Cdk9 – Cyclin-dependent kinase 9 in Rattus norvegicus [Q641Z4]

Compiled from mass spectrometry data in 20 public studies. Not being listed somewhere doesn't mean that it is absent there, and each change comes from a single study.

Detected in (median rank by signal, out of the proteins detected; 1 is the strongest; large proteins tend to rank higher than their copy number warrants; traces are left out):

- heart primordium	#1300 of 7200 (1 study)
- primitive heart tube	#1500 of 7100 (1 study)
- prostate	#1800 of 3900 (1 study)
- Sertoli cells	#2300 of 4400 (1 study)
- INS-1E cells	#3500 of 10000 (1 study)
- cultured neuronal cells	#2900 of 6300 (1 study)
- spermatocytes	#2600 of 4300 (1 study)
- PC12 cells	#2500 of 3900 (1 study)
- thymus	#2500 of 3800 (1 study)
- submandibular gland	#2800 of 4700 (1 study)
- spermatids	#2900 of 4200 (1 study)
- NR8383 cells	#3500 of 6000 (1 study)
- kidney tubules	#3600 of 5900 (1 study)
- spinal cord	#3600 of 6000 (2 studies, 3200 to 4100)
- neurointermediate lobe of pituitary	#4200 of 7400 (2 studies, 4000 to 4300)
- INS-1 cells	#3500 of 5000 (1 study)
- hippocampus	#4200 of 6800 (2 studies, 3000 to 5500)
- kidney	#4500 of 7600 (2 studies, 3700 to 5300)
- glomerulus	#4100 of 6200 (1 study)
- bone marrow mesenchymal stromal cells	#5000 of 7300 (1 study)

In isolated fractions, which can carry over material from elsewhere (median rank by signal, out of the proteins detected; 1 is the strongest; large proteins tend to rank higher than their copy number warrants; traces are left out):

- INS-1E cells, membranes	#2200 of 9300 (1 study)
- INS-1E cells, nucleus	#2600 of 9300 (1 study)

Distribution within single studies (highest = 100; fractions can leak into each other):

- fractions of INS-1E cells: membranes 100, nucleus 87, whole 55, cytoplasm 39

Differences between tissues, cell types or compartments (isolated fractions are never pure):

- cytoplasm vs total lysate — Rattus norvegicus INS-1E cells — 1.7× lower (n=3)
- membrane fraction vs total lysate — Rattus norvegicus INS-1E cells — 1.5× higher (n=3)
- nucleus vs total lysate — Rattus norvegicus INS-1E cells — 1.5× higher (n=3)